# Homo sapiens InaD-like protein (INADL)

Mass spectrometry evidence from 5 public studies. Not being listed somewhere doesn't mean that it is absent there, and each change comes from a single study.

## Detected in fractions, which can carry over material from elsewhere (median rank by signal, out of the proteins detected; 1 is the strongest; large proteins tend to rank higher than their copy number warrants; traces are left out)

HCC4018 cells, culture medium	no. 330 of 1500 (1 study)

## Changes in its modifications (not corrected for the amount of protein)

S522 phosphorylation (A0A2R8Y549): 1 day vs 0 min of differentiation [human pluripotent stem cells differentiating into cerebral organoids]: 1.3× lower (n=4)
S522 phosphorylation (A0A2R8Y549): 4 days vs 0 min of differentiation [human pluripotent stem cells differentiating into cerebral organoids]: 2.2× lower (n=4)
S522 phosphorylation (A0A2R8Y549): 8 days vs 0 min of differentiation [human pluripotent stem cells differentiating into cerebral organoids]: 1.8× lower (n=4)
S645 phosphorylation (A0A2R8Y549): ZNF217 knockout vs wild type [human RC-K8 lymphoma cell clones]: 1.6× higher (n=4)
S645 phosphorylation (A0A2R8Y549): 4 days vs 0 min of differentiation [human pluripotent stem cells differentiating into cerebral organoids]: 1.6× lower (n=4)
S645 phosphorylation (A0A2R8Y549): 8 days vs 0 min of differentiation [human pluripotent stem cells differentiating into cerebral organoids]: 1.5× lower (n=4)
S836 phosphorylation (A0A2R8Y549): vvDD-IL2 vaccinia virus infection vs mock [human PANC-1 pancreatic carcinoma cells]: 1.5× lower (n=4)
T335 phosphorylation (A0A2R8Y549): DYRK1A(WT)-SFB overexpression vs parental [human RPE-1 retinal pigment epithelial cells]: 1.6× higher (n=4)
T335 phosphorylation (A0A2R8Y549): kinase-dead DYRK1A(K188R)-SFB vs wild-type DYRK1A-SFB overexpression [human RPE-1 retinal pigment epithelial cells]: 1.5× lower (n=4)